**6-Bromotryptophan**

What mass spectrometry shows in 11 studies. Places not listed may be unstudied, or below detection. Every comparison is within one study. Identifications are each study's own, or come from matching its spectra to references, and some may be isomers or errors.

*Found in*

* blood plasma (Homo sapiens) — 10 studies
* blood serum (Homo sapiens) — 2 studies
* blood serum (Homo sapiens with Plasmodium falciparum) — 1 study
* urine (Homo sapiens) — 1 study
* blood plasma (Rattus norvegicus) — 1 study

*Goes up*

* after COVID-19 vs before COVID-19 diagnosis [plasma of patients with COVID-19]: 1.6-fold (n=82)

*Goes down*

* high-dose glucagon infusion 71 h vs before infusion [blood plasma of healthy adults with overweight or obesity]: 1.6-fold (n=10)
* Plasmodium falciparum malaria vs before infection [serum of children]: 1.5-fold (n=99)